**Protein content of human hippocampus from non-epilepsy autopsy controls (1 to 368 of 1840)**

Hippocampal tissue was taken at autopsy from people without epilepsy, to serve as the reference for surgically resected hippocampi from patients with drug-resistant temporal lobe epilepsy. Total protein was extracted from small pieces of tissue, digested with trypsin and measured by label-free mass spectrometry. The hippocampus contains neurons, astrocytes, oligodendrocytes with their myelin, and blood vessels.

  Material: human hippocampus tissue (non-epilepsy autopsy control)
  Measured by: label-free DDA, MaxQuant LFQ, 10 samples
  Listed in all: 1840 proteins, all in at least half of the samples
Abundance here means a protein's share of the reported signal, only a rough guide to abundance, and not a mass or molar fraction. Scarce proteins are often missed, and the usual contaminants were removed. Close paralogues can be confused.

| symbol | share (%) | detected in |
| --- | --- | --- |
| ACTB/ACTG1 | 2.9 | 10/10 |
| TUBB2A | 2 | 10/10 |
| TUBA1B | 1.8 | 10/10 |
| PLP1 | 1.7 | 10/10 |
| GFAP | 1.5 | 10/10 |
| TUBB4B | 1.5 | 10/10 |
| DPYSL2 | 1.3 | 10/10 |
| MBP | 1.2 | 10/10 |
| GAPDH | 1 | 10/10 |
| UCHL1 | 1 | 10/10 |
| CALM3/CALM2/CALM1 | 0.91 | 10/10 |
| YWHAE | 0.88 | 10/10 |
| CKB | 0.87 | 10/10 |
| PPIA | 0.83 | 10/10 |
| ALDOC | 0.83 | 10/10 |
| PEBP1 | 0.8 | 10/10 |
| TMSB4X | 0.77 | 10/10 |
| ATP5F1B | 0.76 | 10/10 |
| CFL1 | 0.75 | 10/10 |
| YWHAG | 0.74 | 10/10 |
| CNP | 0.7 | 10/10 |
| PRDX1 | 0.68 | 10/10 |
| GNB1 | 0.67 | 10/10 |
| ALDOA | 0.66 | 10/10 |
| YWHAZ | 0.66 | 10/10 |
| ENO1 | 0.65 | 10/10 |
| TUBB4A | 0.62 | 10/10 |
| ATP5F1A | 0.52 | 10/10 |
| SOD1 | 0.52 | 10/10 |
| MDH2 | 0.52 | 10/10 |
| HSPA8 | 0.49 | 10/10 |
| PKM | 0.49 | 10/10 |
| SNCA | 0.48 | 10/10 |
| NEFM | 0.47 | 10/10 |
| SYN1 | 0.46 | 10/10 |
| BASP1 | 0.45 | 10/10 |
| HSP90AA1 | 0.45 | 10/10 |
| LDHB | 0.44 | 10/10 |
| PGK1 | 0.44 | 10/10 |
| MDH1 | 0.43 | 10/10 |
| PGAM1 | 0.41 | 10/10 |
| ATP1A3 | 0.41 | 10/10 |
| GNAO1 | 0.41 | 10/10 |
| NEFL | 0.41 | 10/10 |
| THY1 | 0.4 | 10/10 |
| SPTAN1 | 0.39 | 10/10 |
| TPI1 | 0.39 | 10/10 |
| GDAP1 | 0.37 | 10/10 |
| TUBB3 | 0.37 | 10/10 |
| SLC1A2 | 0.37 | 10/10 |
| PACSIN1 | 0.37 | 10/10 |
| STXBP1 | 0.36 | 10/10 |
| H2BC14/H2BC15/H2BC9/… | 0.36 | 10/10 |
| VAMP2 | 0.35 | 10/10 |
| DBI | 0.35 | 10/10 |
| CAMK2A | 0.35 | 10/10 |
| GPM6A | 0.35 | 10/10 |
| ENO2 | 0.34 | 10/10 |
| TUBA4A | 0.33 | 10/10 |
| TUBA1A/TUBA1C | 0.33 | 10/10 |
| CRYAB | 0.32 | 10/10 |
| CAMK2B | 0.32 | 10/10 |
| ALB | 0.32 | 10/10 |
| SYP | 0.31 | 10/10 |
| AP1M1 | 0.3 | 10/10 |
| SYN2 | 0.3 | 10/10 |
| GDI1 | 0.29 | 10/10 |
| TUBB | 0.29 | 10/10 |
| UBC/UBB/RPS27A | 0.28 | 10/10 |
| MAPT | 0.28 | 10/10 |
| YWHAB | 0.28 | 10/10 |
| NCAM1 | 0.27 | 10/10 |
| STX1B | 0.27 | 10/10 |
| ACO2 | 0.27 | 10/10 |
| ATP1B1 | 0.27 | 10/10 |
| GNB2 | 0.26 | 10/10 |
| GLUD1 | 0.25 | 10/10 |
| S100B | 0.25 | 10/10 |
| ARHGDIA | 0.24 | 10/10 |
| PRDX2 | 0.24 | 10/10 |
| TPM1 | 0.24 | 10/10 |
| SLC25A6 | 0.24 | 10/10 |
| SPTBN1 | 0.24 | 10/10 |
| DDAH1 | 0.23 | 10/10 |
| NSF | 0.23 | 10/10 |
| SNAP25 | 0.23 | 10/10 |
| GAP43 | 0.23 | 10/10 |
| TMSB10 | 0.23 | 7/10 |
| VCAN | 0.22 | 10/10 |
| HSPE1 | 0.22 | 10/10 |
| CKMT1A | 0.22 | 10/10 |
| HSPD1 | 0.22 | 10/10 |
| COX5B | 0.21 | 10/10 |
| NNT | 0.21 | 10/10 |
| RAB3A | 0.21 | 10/10 |
| HK1 | 0.21 | 10/10 |
| ATP5F1D | 0.2 | 10/10 |
| CLDN11 | 0.2 | 8/10 |
| HPCA | 0.2 | 10/10 |
| MT-CO2 | 0.19 | 10/10 |
| PPP3CA | 0.19 | 10/10 |
| CISD1 | 0.19 | 10/10 |
| SNCG | 0.19 | 10/10 |
| TPPP | 0.19 | 10/10 |
| GOT1 | 0.19 | 10/10 |
| MAP2 | 0.18 | 10/10 |
| LDHA | 0.18 | 10/10 |
| ATP5PD | 0.18 | 10/10 |
| TNR | 0.18 | 10/10 |
| VDAC1 | 0.18 | 10/10 |
| H2AC11/H2AC14/H2AC7/… | 0.18 | 10/10 |
| GPM6B | 0.18 | 10/10 |
| HSP90AB1 | 0.18 | 10/10 |
| CLTC | 0.18 | 10/10 |
| ATP6V1A | 0.17 | 10/10 |
| NFASC | 0.17 | 10/10 |
| SH3GL2 | 0.17 | 10/10 |
| SYT1 | 0.17 | 10/10 |
| MAP1A | 0.17 | 10/10 |
| MARCKS | 0.17 | 10/10 |
| FTH1 | 0.17 | 10/10 |
| CD9 | 0.16 | 10/10 |
| COX4I1 | 0.16 | 10/10 |
| MIF | 0.16 | 10/10 |
| GPI | 0.16 | 10/10 |
| H3C15/H3-4/H3-3A/… | 0.16 | 10/10 |
| CEND1 | 0.16 | 10/10 |
| DNM1 | 0.16 | 10/10 |
| ATP1A1 | 0.16 | 10/10 |
| MAP1LC3B/MAP1LC3B2 | 0.15 | 10/10 |
| PARK7 | 0.15 | 10/10 |
| SOD2 | 0.15 | 10/10 |
| EEF1A1P5/EEF1A1 | 0.15 | 10/10 |
| COX5A | 0.15 | 10/10 |
| ATP2B1 | 0.15 | 10/10 |
| MOG | 0.15 | 10/10 |
| HBD | 0.15 | 10/10 |
| CBR1 | 0.15 | 10/10 |
| SLC25A4 | 0.15 | 10/10 |
| STMN1 | 0.15 | 10/10 |
| SNCB | 0.14 | 10/10 |
| NDUFA4 | 0.14 | 10/10 |
| NPEPPS | 0.14 | 10/10 |
| INA | 0.14 | 10/10 |
| PEA15 | 0.14 | 10/10 |
| SEPTIN7 | 0.14 | 10/10 |
| CA2 | 0.14 | 10/10 |
| CD47 | 0.14 | 10/10 |
| IDH3A | 0.14 | 10/10 |
| CRMP1 | 0.14 | 10/10 |
| QDPR | 0.14 | 10/10 |
| MAP1B | 0.13 | 10/10 |
| DNAJC5 | 0.13 | 10/10 |
| PPP2R1A | 0.13 | 10/10 |
| FKBP1A | 0.13 | 10/10 |
| SIRPA/SIRPB1 | 0.13 | 10/10 |
| AP2M1 | 0.13 | 10/10 |
| TKT | 0.13 | 10/10 |
| VDAC2 | 0.13 | 10/10 |
| AP2B1 | 0.12 | 10/10 |
| ATP5ME | 0.12 | 10/10 |
| AMPH | 0.12 | 10/10 |
| UQCRFS1/UQCRFS1P1 | 0.12 | 10/10 |
| ATP5PB | 0.12 | 10/10 |
| MAP1LC3A | 0.12 | 10/10 |
| DPYSL4 | 0.12 | 10/10 |
| PHB2 | 0.12 | 10/10 |
| PRDX5 | 0.12 | 10/10 |
| TXN | 0.12 | 10/10 |
| SLC25A3 | 0.12 | 10/10 |
| ATP6V1B2 | 0.12 | 10/10 |
| PALM | 0.12 | 10/10 |
| ATP5PO | 0.12 | 10/10 |
| IDH2 | 0.12 | 10/10 |
| SLC25A22 | 0.11 | 10/10 |
| BCAS1 | 0.11 | 10/10 |
| CHCHD3 | 0.11 | 10/10 |
| GOT2 | 0.11 | 10/10 |
| ATP6V0D1 | 0.11 | 10/10 |
| NDRG2 | 0.11 | 10/10 |
| RTN3 | 0.11 | 10/10 |
| PRKCG | 0.11 | 10/10 |
| ATP6V0A1 | 0.11 | 10/10 |
| PCMT1 | 0.11 | 10/10 |
| TPM4 | 0.11 | 10/10 |
| ATP5PF | 0.11 | 10/10 |
| ATP6V1E1/ATP6V1E2 | 0.11 | 10/10 |
| MOB1B/MOB1A | 0.11 | 10/10 |
| MAPK1 | 0.11 | 10/10 |
| COX6A1 | 0.11 | 10/10 |
| KIF5C | 0.11 | 10/10 |
| HSPA1B/HSPA1A | 0.1 | 10/10 |
| CPLX2 | 0.1 | 10/10 |
| CNTN1 | 0.1 | 10/10 |
| MAP2K1 | 0.1 | 10/10 |
| YWHAH | 0.1 | 10/10 |
| NDUFS1 | 0.1 | 10/10 |
| CS | 0.1 | 10/10 |
| YWHAQ | 0.1 | 10/10 |
| ATP1A2 | 0.1 | 10/10 |
| PRDX6 | 0.1 | 10/10 |
| PTPRZ1 | 0.1 | 10/10 |
| STX1A | 0.1 | 10/10 |
| AQP4 | 0.1 | 10/10 |
| HSPA9 | 0.099 | 10/10 |
| VSNL1 | 0.098 | 10/10 |
| DYNC1H1 | 0.098 | 10/10 |
| ATP1B2 | 0.098 | 10/10 |
| UQCRC1 | 0.097 | 10/10 |
| HINT1 | 0.097 | 10/10 |
| RAC1/RAC2 | 0.097 | 10/10 |
| SLC17A7 | 0.096 | 10/10 |
| CAPZA2 | 0.094 | 10/10 |
| NCDN | 0.094 | 10/10 |
| ANXA6 | 0.093 | 10/10 |
| GLO1 | 0.092 | 10/10 |
| RAB6A | 0.091 | 10/10 |
| MAPRE2 | 0.091 | 10/10 |
| OPCML | 0.09 | 10/10 |
| GLUL | 0.089 | 10/10 |
| CRYM | 0.089 | 10/10 |
| VDAC3 | 0.089 | 10/10 |
| PDHB | 0.089 | 10/10 |
| LSAMP | 0.089 | 10/10 |
| GNG2 | 0.089 | 10/10 |
| SIRT2 | 0.087 | 10/10 |
| PRDX3 | 0.087 | 10/10 |
| NME2/NME2P1 | 0.087 | 10/10 |
| H1-4/H1-3 | 0.086 | 10/10 |
| SLC1A3 | 0.086 | 10/10 |
| VIM | 0.086 | 10/10 |
| NPTN | 0.086 | 10/10 |
| BIN1 | 0.084 | 10/10 |
| OXCT1 | 0.084 | 10/10 |
| CCT8 | 0.084 | 10/10 |
| H4C1 | 0.083 | 10/10 |
| MYL6 | 0.083 | 10/10 |
| IGHG1 | 0.082 | 10/10 |
| WDR1 | 0.082 | 10/10 |
| ATP6V1G2 | 0.082 | 10/10 |
| PFN1 | 0.081 | 10/10 |
| DPYSL5 | 0.08 | 10/10 |
| GNG7 | 0.08 | 10/10 |
| CAP2 | 0.08 | 10/10 |
| RAB2A | 0.079 | 10/10 |
| UQCRC2 | 0.079 | 10/10 |
| GDA | 0.079 | 10/10 |
| C1QBP | 0.079 | 10/10 |
| PPP3R1 | 0.078 | 10/10 |
| UBE2N/UBE2NL | 0.078 | 10/10 |
| BCAN | 0.078 | 10/10 |
| HPRT1 | 0.078 | 10/10 |
| AK1 | 0.078 | 10/10 |
| AP2A1 | 0.077 | 10/10 |
| GSN | 0.077 | 10/10 |
| CSRP1 | 0.076 | 10/10 |
| RAN | 0.076 | 10/10 |
| UBE2V1 | 0.076 | 10/10 |
| TPM3 | 0.075 | 10/10 |
| SYNJ1 | 0.073 | 10/10 |
| DYNLL2 | 0.073 | 10/10 |
| SKP1 | 0.073 | 10/10 |
| SEPTIN2 | 0.073 | 10/10 |
| CD59 | 0.073 | 10/10 |
| NAPB | 0.072 | 10/10 |
| CLTB | 0.072 | 10/10 |
| NEGR1 | 0.072 | 10/10 |
| PRKCA | 0.072 | 10/10 |
| CNDP2 | 0.071 | 10/10 |
| ADD2 | 0.071 | 10/10 |
| EPB41L1 | 0.07 | 10/10 |
| ECHS1 | 0.07 | 10/10 |
| NDUFS4 | 0.07 | 10/10 |
| EPB41L3 | 0.07 | 10/10 |
| TMOD2 | 0.07 | 10/10 |
| MAPRE3 | 0.07 | 10/10 |
| MAG | 0.069 | 10/10 |
| PHGDH | 0.069 | 10/10 |
| EEF1A2 | 0.069 | 10/10 |
| SCAMP5 | 0.069 | 10/10 |
| FABP3 | 0.069 | 10/10 |
| TBC1D24 | 0.069 | 10/10 |
| ATP5IF1 | 0.068 | 10/10 |
| STIP1 | 0.068 | 10/10 |
| RAB1A | 0.067 | 10/10 |
| RAP1B/RAP1BL | 0.066 | 10/10 |
| DPYSL3 | 0.066 | 10/10 |
| PFKM | 0.066 | 10/10 |
| MYH9 | 0.066 | 10/10 |
| RALA | 0.065 | 10/10 |
| RPLP2 | 0.065 | 10/10 |
| ARF1/ARF3 | 0.065 | 10/10 |
| SCRN1 | 0.065 | 10/10 |
| CDC42 | 0.065 | 10/10 |
| NUTF2 | 0.065 | 10/10 |
| CTSD | 0.064 | 10/10 |
| TAGLN3 | 0.064 | 10/10 |
| ACOT7 | 0.064 | 10/10 |
| GMFB | 0.063 | 10/10 |
| NEFH | 0.063 | 10/10 |
| NIPSNAP1 | 0.063 | 10/10 |
| SEPTIN3 | 0.062 | 10/10 |
| PSAT1 | 0.062 | 10/10 |
| PYGB | 0.062 | 10/10 |
| LGALS1 | 0.062 | 10/10 |
| HSPB1 | 0.061 | 10/10 |
| PHB1 | 0.061 | 10/10 |
| ACAT1 | 0.061 | 10/10 |
| SUCLA2 | 0.061 | 10/10 |
| MYH10 | 0.061 | 10/10 |
| GATD3 | 0.06 | 10/10 |
| DLD | 0.06 | 10/10 |
| CRYZ | 0.06 | 10/10 |
| GSTP1 | 0.06 | 10/10 |
| ACTR2 | 0.059 | 10/10 |
| SV2B | 0.059 | 10/10 |
| NDUFAB1 | 0.058 | 10/10 |
| UBA1 | 0.058 | 10/10 |
| SEPTIN5 | 0.057 | 10/10 |
| NIPSNAP2 | 0.057 | 10/10 |
| PGM1 | 0.056 | 10/10 |
| DLG2 | 0.056 | 10/10 |
| SPTBN2 | 0.056 | 10/10 |
| SEPTIN8 | 0.055 | 10/10 |
| PIN1 | 0.055 | 10/10 |
| FH | 0.055 | 10/10 |
| ADD1 | 0.055 | 10/10 |
| DBN1 | 0.055 | 10/10 |
| RAB10 | 0.054 | 10/10 |
| TUFM | 0.053 | 10/10 |
| HSPH1 | 0.053 | 10/10 |
| PSD3 | 0.053 | 10/10 |
| NDUFA10 | 0.052 | 10/10 |
| SEPTIN11 | 0.052 | 10/10 |
| VCP | 0.052 | 10/10 |
| ATP5F1C | 0.052 | 10/10 |
| ACTR3 | 0.052 | 10/10 |
| CCT6A | 0.052 | 10/10 |
| GDI2 | 0.052 | 10/10 |
| NDUFS6 | 0.052 | 10/10 |
| SNAP91 | 0.052 | 10/10 |
| SFXN3 | 0.052 | 10/10 |
| ETFA | 0.051 | 10/10 |
| VAPB | 0.051 | 10/10 |
| NAPG | 0.051 | 10/10 |
| ACTN1 | 0.051 | 10/10 |
| EEF1B2 | 0.051 | 10/10 |
| TALDO1 | 0.051 | 10/10 |
| CD81 | 0.051 | 10/10 |
| LRRC47 | 0.051 | 10/10 |
| HSPA5 | 0.05 | 10/10 |
| HSP90B1 | 0.05 | 10/10 |
| EIF4A2 | 0.05 | 10/10 |
| TUBB2B | 0.049 | 7/10 |
| MTPN | 0.049 | 10/10 |
| PLEC | 0.049 | 10/10 |
| ANK2 | 0.049 | 10/10 |
| HSPA2 | 0.049 | 10/10 |
| NDUFA7 | 0.049 | 10/10 |
| CALR | 0.048 | 10/10 |
| DNM1L | 0.048 | 10/10 |
| RAB3D | 0.048 | 8/10 |
| PTGES3 | 0.048 | 10/10 |
| ATP6V1C1 | 0.048 | 10/10 |
| ARPC1A | 0.048 | 10/10 |
| CLTA | 0.048 | 10/10 |
| ALDH6A1 | 0.048 | 10/10 |
| PDHA1 | 0.048 | 10/10 |

Cytoskeletal proteins lead the list, with myelin proteins (PLP1, MBP, CNP) and the astrocyte filament GFAP close behind, and neuronal markers such as UCHL1, neurofilaments, synapsin-1 and alpha-synuclein also high. Haemoglobin beta ranks among the top ten, consistent with residual blood in the tissue. Values are shares of the total measured protein signal, not absolute amounts. This is postmortem tissue, so agonal state and time before freezing may influence some protein levels compared with surgical samples.